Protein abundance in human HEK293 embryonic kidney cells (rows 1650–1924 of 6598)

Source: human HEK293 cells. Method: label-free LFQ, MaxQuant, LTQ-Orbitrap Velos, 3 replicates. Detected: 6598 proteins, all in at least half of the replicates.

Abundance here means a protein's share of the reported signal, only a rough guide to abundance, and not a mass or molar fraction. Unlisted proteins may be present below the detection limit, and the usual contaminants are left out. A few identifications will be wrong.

1650. MIF, Macrophage migration inhibitory factor [P14174]: 0.013%
1651. SUCLA2, Succinate--CoA ligase [ADP-forming] subunit beta, mitochondrial [Q9P2R7]: 0.013%
1652. PDCL3, Phosducin-like protein 3 [Q9H2J4]: 0.013%
1653. AMPD2, AMP deaminase 2 [Q01433]: 0.013%
1654. CPS1, Carbamoyl-phosphate synthase [ammonia], mitochondrial [P31327]: 0.013%
1655. RBM28, RNA-binding protein 28 [Q9NW13]: 0.013%
1656. OCRL, Inositol polyphosphate 5-phosphatase OCRL [Q01968]: 0.013%
1657. CORO7, Coronin-7 [P57737]: 0.013%
1658. AP3M1, AP-3 complex subunit mu-1 [Q9Y2T2]: 0.013%
1659. MYO9B, Unconventional myosin-IXb [Q13459]: 0.013%
1660. AAAS, Aladin [Q9NRG9]: 0.013%
1661. TRA2B, Transformer-2 protein homolog beta [P62995]: 0.013%
1662. SFN, 14-3-3 protein sigma [P31947]: 0.013%
1663. DBNL, Drebrin-like protein [Q9UJU6]: 0.013%
1664. PCBD1, Pterin-4-alpha-carbinolamine dehydratase [P61457]: 0.013%
1665. DHCR24, Delta(24)-sterol reductase [Q15392]: 0.013%
1666. MYH14, Myosin-14 [Q7Z406]: 0.013%
1667. LRRC47, Leucine-rich repeat-containing protein 47 [Q8N1G4]: 0.013%
1668. TASOR, Protein TASOR [Q9UK61]: 0.013%
1669. SRPRB, Signal recognition particle receptor subunit beta [Q9Y5M8]: 0.013%
1670. FKBP10, Peptidyl-prolyl cis-trans isomerase FKBP10 [Q96AY3]: 0.013%
1671. THOC6, THO complex subunit 6 [Q86W42]: 0.012%
1672. RAC1, Ras-related C3 botulinum toxin substrate 1 [P63000]: 0.012%
1673. CLASP2, CLIP-associating protein 2 [O75122]: 0.012%
1674. CDC27, Cell division cycle protein 27 homolog [P30260]: 0.012%
1675. LRRFIP1, Leucine-rich repeat flightless-interacting protein 1 [Q32MZ4]: 0.012%
1676. NSRP1, Nuclear speckle splicing regulatory protein 1 [Q9H0G5]: 0.012%
1677. GOLGA4, Golgin subfamily A member 4 [Q13439]: 0.012%
1678. GNL1, Guanine nucleotide-binding protein-like 1 [P36915]: 0.012%
1679. EHD4, EH domain-containing protein 4 [Q9H223]: 0.012%
1680. KNTC1, Kinetochore-associated protein 1 [P50748]: 0.012%
1681. EMC3, ER membrane protein complex subunit 3 [Q9P0I2]: 0.012%
1682. BLVRA, Biliverdin reductase A [P53004]: 0.012%
1683. CPSF2, Cleavage and polyadenylation specificity factor subunit 2 [Q9P2I0]: 0.012%
1684. PUS7, Pseudouridylate synthase 7 homolog [Q96PZ0]: 0.012%
1685. NDUFAF4, NADH dehydrogenase [ubiquinone] 1 alpha subcomplex assembly factor 4 [Q9P032]: 0.012%
1686. SNRPGP15/SNRPG, Putative small nuclear ribonucleoprotein G-like protein 15 [A8MWD9]: 0.012%
1687. IGF2BP3, Insulin-like growth factor 2 mRNA-binding protein 3 [O00425]: 0.012%
1688. EMC1, ER membrane protein complex subunit 1 [Q8N766]: 0.012%
1689. BUD31, Protein BUD31 homolog [P41223]: 0.012%
1690. MYL12B/MYL12A, Myosin regulatory light chain 12B [O14950]: 0.012%
1691. SEC16A, Protein transport protein Sec16A [O15027]: 0.012%
1692. GNAI1, Guanine nucleotide-binding protein G(i) subunit alpha-1 [P63096]: 0.012%
1693. BUB3, Mitotic checkpoint protein BUB3 [O43684]: 0.012%
1694. GCA, Grancalcin [P28676]: 0.012%
1695. TBC1D15, TBC1 domain family member 15 [Q8TC07]: 0.012%
1696. LUC7L2/FMC1, Putative RNA-binding protein Luc7-like 2 [Q9Y383]: 0.012%
1697. MRPS30, Large ribosomal subunit protein mL65 [Q9NP92]: 0.012%
1698. TP53BP1, TP53-binding protein 1 [Q12888]: 0.012%
1699. DCK, Deoxycytidine kinase [P27707]: 0.012%
1700. NAPA, Alpha-soluble NSF attachment protein [P54920]: 0.012%
1701. DHTKD1, 2-oxoadipate dehydrogenase complex component E1 [Q96HY7]: 0.012%
1702. NOL9, Polynucleotide 5'-hydroxyl-kinase NOL9 [Q5SY16]: 0.012%
1703. ACADM, Medium-chain specific acyl-CoA dehydrogenase, mitochondrial [P11310]: 0.012%
1704. CPT2, Carnitine O-palmitoyltransferase 2, mitochondrial [P23786]: 0.012%
1705. PC, Pyruvate carboxylase, mitochondrial [P11498]: 0.012%
1706. PTPN23, Tyrosine-protein phosphatase non-receptor type 23 [Q9H3S7]: 0.012%
1707. B4E238, cDNA FLJ59606, highly similar to Protein regulator of cytokinesis 1: 0.012%
1708. SMARCE1, SWI/SNF-related matrix-associated actin-dependent regulator of chromatin subfamily E member 1 [Q969G3]: 0.012%
1709. KYAT3, Kynurenine--oxoglutarate transaminase 3 [Q6YP21]: 0.012%
1710. NDUFA13, NADH dehydrogenase [ubiquinone] 1 alpha subcomplex subunit 13 [Q9P0J0]: 0.012%
1711. MCRIP1, Mapk-regulated corepressor-interacting protein 1 [C9JLW8]: 0.012%
1712. NDUFB7, NADH dehydrogenase [ubiquinone] 1 beta subcomplex subunit 7 [P17568]: 0.012%
1713. NAGK, N-acetyl-D-glucosamine kinase [Q9UJ70]: 0.012%
1714. ANP32B, Acidic leucine-rich nuclear phosphoprotein 32 family member B [Q92688]: 0.012%
1715. BTAF1, TATA-binding protein-associated factor 172 [O14981]: 0.012%
1716. LRPAP1, Alpha-2-macroglobulin receptor-associated protein [P30533]: 0.012%
1717. SRI, Sorcin [P30626]: 0.012%
1718. BAIAP2, BAR/IMD domain-containing adapter protein 2 [Q9UQB8]: 0.012%
1719. SULT1A1, Sulfotransferase 1A1 [P50225]: 0.012%
1720. PM20D2, Xaa-Arg dipeptidase [Q8IYS1]: 0.012%
1721. RTF1, RNA polymerase-associated protein RTF1 homolog [Q92541]: 0.012%
1722. CRTAP, Cartilage-associated protein [O75718]: 0.012%
1723. STXBP3, Syntaxin-binding protein 3 [O00186]: 0.012%
1724. HP1BP3, Heterochromatin protein 1-binding protein 3 [Q5SSJ5]: 0.012%
1725. OTULIN, Ubiquitin thioesterase otulin [Q96BN8]: 0.012%
1726. RBM4, RNA-binding protein 4 [Q9BWF3]: 0.012%
1727. VAPA, Vesicle-associated membrane protein-associated protein A [Q9P0L0]: 0.012%
1728. LANCL1, Glutathione S-transferase LANCL1 [O43813]: 0.012%
1729. LUC7L3, Luc7-like protein 3 [O95232]: 0.012%
1730. NCSTN, Nicastrin [Q92542]: 0.012%
1731. RCN2, Reticulocalbin-2 [Q14257]: 0.012%
1732. RAI14, Ankycorbin [Q9P0K7]: 0.012%
1733. SMARCA1, SWI/SNF-related matrix-associated actin-dependent regulator of chromatin subfamily A member 1 [P28370]: 0.012%
1734. NOP2, 28S rRNA (cytosine(4447)-C(5))-methyltransferase [P46087]: 0.012%
1735. HDDC2, 5'-deoxynucleotidase HDDC2 [Q7Z4H3]: 0.012%
1736. XAB2, Pre-mRNA-splicing factor SYF1 [Q9HCS7]: 0.012%
1737. QSOX2, Sulfhydryl oxidase 2 [Q6ZRP7]: 0.012%
1738. STIM1, Stromal interaction molecule 1 [Q13586]: 0.012%
1739. SNX3, Sorting nexin-3 [O60493]: 0.012%
1740. CTSB, Cathepsin B [P07858]: 0.012%
1741. MRPS22, Small ribosomal subunit protein mS22 [P82650]: 0.012%
1742. ANAPC1, Anaphase-promoting complex subunit 1 [Q9H1A4]: 0.012%
1743. GLMN, Glomulin [Q92990]: 0.012%
1744. TTC4, Tetratricopeptide repeat protein 4 [O95801]: 0.012%
1745. CDC123, Translation initiation factor eIF2 assembly protein [O75794]: 0.012%
1746. PDCD6, Programmed cell death protein 6 [O75340]: 0.012%
1747. PSMB6, Proteasome subunit beta type-6 [P28072]: 0.012%
1748. FKBP15, FK506-binding protein 15 [Q5T1M5]: 0.012%
1749. EXOSC9, Exosome complex component RRP45 [Q06265]: 0.012%
1750. OXA1L, Mitochondrial inner membrane protein OXA1L [Q15070]: 0.012%
1751. ACTC1/ACTA1, Actin, alpha cardiac muscle 1 [P68032]: 0.012%
1752. GBF1, Golgi-specific brefeldin A-resistance guanine nucleotide exchange factor 1 [Q92538]: 0.012%
1753. RPRD1A, Regulation of nuclear pre-mRNA domain-containing protein 1A [Q96P16]: 0.012%
1754. CDC73, Parafibromin [Q6P1J9]: 0.012%
1755. WDR18, WD repeat-containing protein 18 [Q9BV38]: 0.012%
1756. FAIM, Fas apoptotic inhibitory molecule 1 [Q9NVQ4]: 0.011%
1757. BCAT2, Branched-chain-amino-acid aminotransferase, mitochondrial [O15382]: 0.011%
1758. LIMA1, LIM domain and actin-binding protein 1 [Q9UHB6]: 0.011%
1759. ARF6, ADP-ribosylation factor 6 [P62330]: 0.011%
1760. ASMTL, Probable bifunctional dTTP/UTP pyrophosphatase/methyltransferase protein [O95671]: 0.011%
1761. SRPK2, SRSF protein kinase 2 [P78362]: 0.011%
1762. GLB1, Beta-galactosidase [P16278]: 0.011%
1763. MDC1, Mediator of DNA damage checkpoint protein 1 [Q14676]: 0.011%
1764. CBFB, Core-binding factor subunit beta [Q13951]: 0.011%
1765. INTS1, Integrator complex subunit 1 [Q8N201]: 0.011%
1766. SYMPK, Symplekin [Q92797]: 0.011%
1767. BCL2L13, Bcl-2-like protein 13 [Q9BXK5]: 0.011%
1768. SELENBP1, Methanethiol oxidase [Q13228]: 0.011%
1769. BAG2, BAG family molecular chaperone regulator 2 [O95816]: 0.011%
1770. NUP88, Nuclear pore complex protein Nup88 [Q99567]: 0.011%
1771. PFDN6, Prefoldin subunit 6 [O15212]: 0.011%
1772. LRBA, Lipopolysaccharide-responsive and beige-like anchor protein [P50851]: 0.011%
1773. PGRMC2, Membrane-associated progesterone receptor component 2 [O15173]: 0.011%
1774. KLC4, Kinesin light chain 4 [Q9NSK0]: 0.011%
1775. CLCC1, Chloride channel CLIC-like protein 1 [Q96S66]: 0.011%
1776. RPA2, Replication protein A 32 kDa subunit [P15927]: 0.011%
1777. STK39, STE20/SPS1-related proline-alanine-rich protein kinase [Q9UEW8]: 0.011%
1778. POLA2, DNA polymerase alpha subunit B [Q14181]: 0.011%
1779. SETDB1, Histone-lysine N-methyltransferase SETDB1 [Q15047]: 0.011%
1780. PPP4R2, Serine/threonine-protein phosphatase 4 regulatory subunit 2 [Q9NY27]: 0.011%
1781. CFAP298, Cilia- and flagella-associated protein 298 [P57076]: 0.011%
1782. MRPL37, Large ribosomal subunit protein mL37 [Q9BZE1]: 0.011%
1783. MINPP1, Multiple inositol polyphosphate phosphatase 1 [Q9UNW1]: 0.011%
1784. SLC27A2, Long-chain fatty acid transport protein 2 [O14975]: 0.011%
1785. PLOD2, Procollagen-lysine,2-oxoglutarate 5-dioxygenase 2 [O00469]: 0.011%
1786. NEMF, Ribosome quality control complex subunit NEMF [O60524]: 0.011%
1787. RBP1, Retinol-binding protein 1 [P09455]: 0.011%
1788. PRPF39, Pre-mRNA-processing factor 39 [Q86UA1]: 0.011%
1789. THOC1, THO complex subunit 1 [Q96FV9]: 0.011%
1790. ITPR3, Inositol 1,4,5-trisphosphate-gated calcium channel ITPR3 [Q14573]: 0.011%
1791. PCID2, PCI domain-containing protein 2 [Q5JVF3]: 0.011%
1792. CGGBP1, CGG triplet repeat-binding protein 1 [Q9UFW8]: 0.011%
1793. B3KWT6, cDNA FLJ43800 fis, clone TESTI4000349, highly similar to E3 ubiquitin-protein ligase HECTD1: 0.011%
1794. PACSIN2, Protein kinase C and casein kinase substrate in neurons protein 2 [Q9UNF0]: 0.011%
1795. SDF2L1, Stromal cell-derived factor 2-like protein 1 [Q9HCN8]: 0.011%
1796. GSK3B, Glycogen synthase kinase-3 beta [P49841]: 0.011%
1797. THUMPD3, tRNA (guanine(6)-N(2))-methyltransferase THUMP3 [Q9BV44]: 0.011%
1798. ME1, NADP-dependent malic enzyme [P48163]: 0.011%
1799. PTK7, Inactive tyrosine-protein kinase 7 [Q13308]: 0.011%
1800. RADX, RPA-related protein RADX [Q6NSI4]: 0.011%
1801. PRCP, Lysosomal Pro-X carboxypeptidase [P42785]: 0.011%
1802. ELAC2, Zinc phosphodiesterase ELAC protein 2 [Q9BQ52]: 0.011%
1803. PIH1D1, PIH1 domain-containing protein 1 [Q9NWS0]: 0.011%
1804. XPO7, Exportin-7 [Q9UIA9]: 0.011%
1805. DICER1, Endoribonuclease Dicer [Q9UPY3]: 0.011%
1806. HCCS, Holocytochrome c-type synthase [P53701]: 0.011%
1807. SLC25A22, Mitochondrial glutamate carrier 1 [Q9H936]: 0.011%
1808. EIF4H, Eukaryotic translation initiation factor 4H [Q15056]: 0.011%
1809. SCFD1, Sec1 family domain-containing protein 1 [Q8WVM8]: 0.011%
1810. NIP7, 60S ribosome subunit biogenesis protein NIP7 homolog [Q9Y221]: 0.011%
1811. FLII, Protein flightless-1 homolog [Q13045]: 0.011%
1812. ATP5MK, ATP synthase F(0) complex subunit k, mitochondrial [Q96IX5]: 0.011%
1813. RAB3GAP1, Rab3 GTPase-activating protein catalytic subunit [Q15042]: 0.011%
1814. DHX37, Probable ATP-dependent RNA helicase DHX37 [Q8IY37]: 0.011%
1815. RPL11, Large ribosomal subunit protein uL5 [P62913]: 0.011%
1816. UFM1, Ubiquitin-fold modifier 1 [P61960]: 0.011%
1817. DBR1, Lariat debranching enzyme [Q9UK59]: 0.011%
1818. ELP2, Elongator complex protein 2 [Q6IA86]: 0.011%
1819. GEMIN4, Gem (Nuclear organelle) associated protein 4 [Q8WUM5]: 0.011%
1820. MKRN2, E3 ubiquitin-protein ligase makorin-2 [Q9H000]: 0.011%
1821. CHD8, Chromodomain-helicase-DNA-binding protein 8 [Q9HCK8]: 0.011%
1822. GRSF1, G-rich sequence factor 1 [Q12849]: 0.011%
1823. SMAD2, Mothers against decapentaplegic homolog 2 [Q15796]: 0.011%
1824. MORF4L1, Mortality factor 4-like protein 1 [Q9UBU8]: 0.011%
1825. DNAJC5, DnaJ homolog subfamily C member 5 [Q9H3Z4]: 0.011%
1826. PANK4, 4'-phosphopantetheine phosphatase [Q9NVE7]: 0.011%
1827. SEPTIN8, Septin-8 [Q92599]: 0.011%
1828. GCC2, GRIP and coiled-coil domain-containing protein 2 [Q8IWJ2]: 0.011%
1829. UTP4, U3 small nucleolar RNA-associated protein 4 homolog [Q969X6]: 0.011%
1830. DPF2, Zinc finger protein ubi-d4 [Q92785]: 0.011%
1831. POGZ, Pogo transposable element with ZNF domain [Q7Z3K3]: 0.011%
1832. TUBGCP3, Gamma-tubulin complex component 3 [Q96CW5]: 0.011%
1833. PSMD7, 26S proteasome non-ATPase regulatory subunit 7 [P51665]: 0.011%
1834. AKAP9, A-kinase anchor protein 9 [Q99996]: 0.011%
1835. NDUFB10, NADH dehydrogenase [ubiquinone] 1 beta subcomplex subunit 10 [O96000]: 0.011%
1836. PHF5A, PHD finger-like domain-containing protein 5A [Q7RTV0]: 0.011%
1837. CLPB, Mitochondrial disaggregase [Q9H078]: 0.011%
1838. WDR48, WD repeat-containing protein 48 [Q8TAF3]: 0.011%
1839. NKRF, NF-kappa-B-repressing factor [O15226]: 0.011%
1840. COLGALT1, Procollagen galactosyltransferase 1 [Q8NBJ5]: 0.011%
1841. NUB1, NEDD8 ultimate buster 1 [Q9Y5A7]: 0.011%
1842. APEH, Acylamino-acid-releasing enzyme [P13798]: 0.011%
1843. FDFT1, Squalene synthase [P37268]: 0.011%
1844. RUFY1, RUN and FYVE domain-containing protein 1 [Q96T51]: 0.011%
1845. MRPL4, Large ribosomal subunit protein uL4m [Q9BYD3]: 0.011%
1846. S100A13, Protein S100-A13 [Q99584]: 0.011%
1847. FKBP2, Peptidyl-prolyl cis-trans isomerase FKBP2 [P26885]: 0.011%
1848. RRP1B, Ribosomal RNA processing protein 1 homolog B [Q14684]: 0.011%
1849. PSMG2, Proteasome assembly chaperone 2 [Q969U7]: 0.011%
1850. ECHDC1, Ethylmalonyl-CoA decarboxylase [Q9NTX5]: 0.011%
1851. BIRC6, Dual E2 ubiquitin-conjugating enzyme/E3 ubiquitin-protein ligase BIRC6 [Q9NR09]: 0.011%
1852. BAG5, BAG family molecular chaperone regulator 5 [Q9UL15]: 0.011%
1853. ZNF148, Zinc finger protein 148 [Q9UQR1]: 0.011%
1854. RELCH, RAB11-binding protein RELCH [Q9P260]: 0.011%
1855. QTRT2, Queuine tRNA-ribosyltransferase accessory subunit 2 [Q9H974]: 0.011%
1856. ACOX1, Peroxisomal acyl-coenzyme A oxidase 1 [Q15067]: 0.011%
1857. MTX2, Metaxin-2 [O75431]: 0.011%
1858. CDK12, Cyclin-dependent kinase 12 [Q9NYV4]: 0.011%
1859. HERC2, E3 ubiquitin-protein ligase HERC2 [O95714]: 0.011%
1860. GALNT2, Polypeptide N-acetylgalactosaminyltransferase 2 [Q10471]: 0.011%
1861. UBR7, Putative E3 ubiquitin-protein ligase UBR7 [Q8N806]: 0.011%
1862. PIK3C2A, Phosphatidylinositol 4-phosphate 3-kinase C2 domain-containing subunit alpha [O00443]: 0.011%
1863. ENAH, Protein enabled homolog [Q8N8S7]: 0.011%
1864. CRABP2, Cellular retinoic acid-binding protein 2 [P29373]: 0.011%
1865. ANK3, Ankyrin-3 [Q12955]: 0.011%
1866. GADD45GIP1, Large ribosomal subunit protein mL64 [Q8TAE8]: 0.011%
1867. UTP3, Something about silencing protein 10 [Q9NQZ2]: 0.011%
1868. AK4, Adenylate kinase 4, mitochondrial [P27144]: 0.011%
1869. RBM6, RNA-binding protein 6 [P78332]: 0.011%
1870. MRPL41, Large ribosomal subunit protein mL41 [Q8IXM3]: 0.011%
1871. HSDL2, Hydroxysteroid dehydrogenase-like protein 2 [Q6YN16]: 0.011%
1872. ACAA2, 3-ketoacyl-CoA thiolase, mitochondrial [P42765]: 0.011%
1873. SLC12A2, Solute carrier family 12 member 2 [P55011]: 0.011%
1874. MYO1C, Unconventional myosin-Ic [O00159]: 0.011%
1875. SF3B6, Splicing factor 3B subunit 6 [Q9Y3B4]: 0.01%
1876. DYNC2LI1, Cytoplasmic dynein 2 light intermediate chain 1 [Q8TCX1]: 0.01%
1877. STXBP2, Syntaxin-binding protein 2 [Q15833]: 0.01%
1878. UBE2I, SUMO-conjugating enzyme UBC9 [P63279]: 0.01%
1879. EED, Polycomb protein EED [O75530]: 0.01%
1880. DVL2, Segment polarity protein dishevelled homolog DVL-2 [O14641]: 0.01%
1881. MRPL13, Large ribosomal subunit protein uL13m [Q9BYD1]: 0.01%
1882. AAMP, Angio-associated migratory cell protein [Q13685]: 0.01%
1883. IFT27, Intraflagellar transport protein 27 homolog [Q9BW83]: 0.01%
1884. MOGS, Mannosyl-oligosaccharide glucosidase [Q13724]: 0.01%
1885. TLE3, Transducin-like enhancer protein 3 [Q04726]: 0.01%
1886. SRPRA, Signal recognition particle receptor subunit alpha [P08240]: 0.01%
1887. SMAP, Small acidic protein [O00193]: 0.01%
1888. PPIF, Peptidyl-prolyl cis-trans isomerase F, mitochondrial [P30405]: 0.01%
1889. TMF1, TATA element modulatory factor [P82094]: 0.01%
1890. DMAP1, DNA methyltransferase 1-associated protein 1 [Q9NPF5]: 0.01%
1891. FAF2, FAS-associated factor 2 [Q96CS3]: 0.01%
1892. SNRPA1, U2 small nuclear ribonucleoprotein A' [P09661]: 0.01%
1893. FAM91A1, Protein FAM91A1 [Q658Y4]: 0.01%
1894. PPM1B, Protein phosphatase 1B [O75688]: 0.01%
1895. HM13, Signal peptide peptidase [Q8TCT9]: 0.01%
1896. PRKAA1, 5'-AMP-activated protein kinase catalytic subunit alpha-1 [Q13131]: 0.01%
1897. CAMK1, Calcium/calmodulin-dependent protein kinase type 1 [Q14012]: 0.01%
1898. VPS16, Vacuolar protein sorting-associated protein 16 homolog [Q9H269]: 0.01%
1899. UBE4B, Ubiquitin conjugation factor E4 B [O95155]: 0.01%
1900. POLR3B, DNA-directed RNA polymerase III subunit RPC2 [Q9NW08]: 0.01%
1901. ANXA7, Annexin A7 [P20073]: 0.01%
1902. ILKAP, Integrin-linked kinase-associated serine/threonine phosphatase 2C [Q9H0C8]: 0.01%
1903. RBBP6, E3 ubiquitin-protein ligase RBBP6 [Q7Z6E9]: 0.01%
1904. MCCC1, Methylcrotonoyl-CoA carboxylase subunit alpha, mitochondrial [Q96RQ3]: 0.01%
1905. TEX10, Testis-expressed protein 10 [Q9NXF1]: 0.01%
1906. MORC3, MORC family CW-type zinc finger protein 3 [Q14149]: 0.01%
1907. OSBPL9, Oxysterol-binding protein-related protein 9 [Q96SU4]: 0.01%
1908. MRPS9, Small ribosomal subunit protein uS9m [P82933]: 0.01%
1909. ATP6V0D1, V-type proton ATPase subunit d 1 [P61421]: 0.01%
1910. KEAP1, Kelch-like ECH-associated protein 1 [Q14145]: 0.01%
1911. ATP5PO, ATP synthase peripheral stalk subunit OSCP, mitochondrial [P48047]: 0.01%
1912. NLN, Neurolysin, mitochondrial [Q9BYT8]: 0.01%
1913. PREPL, Prolyl endopeptidase-like [Q4J6C6]: 0.01%
1914. SH3BGRL, Adapter SH3BGRL [O75368]: 0.01%
1915. SRSF11, Serine/arginine-rich splicing factor 11 [Q05519]: 0.01%
1916. CDKN2A/CDKN2B, Cyclin-dependent kinase inhibitor 2A [P42771]: 0.01%
1917. APMAP, Adipocyte plasma membrane-associated protein [Q9HDC9]: 0.01%
1918. TSFM, Elongation factor Ts, mitochondrial [P43897]: 0.01%
1919. EMC7, Endoplasmic reticulum membrane protein complex subunit 7 [Q9NPA0]: 0.01%
1920. PPP2R1B, Serine/threonine-protein phosphatase 2A 65 kDa regulatory subunit A beta isoform [P30154]: 0.01%
1921. GLG1, Golgi apparatus protein 1 [Q92896]: 0.01%
1922. RAB2A, Ras-related protein Rab-2A [P61019]: 0.01%
1923. NISCH, Nischarin [Q9Y2I1]: 0.01%
1924. AK3, GTP:AMP phosphotransferase AK3, mitochondrial [Q9UIJ7]: 0.01%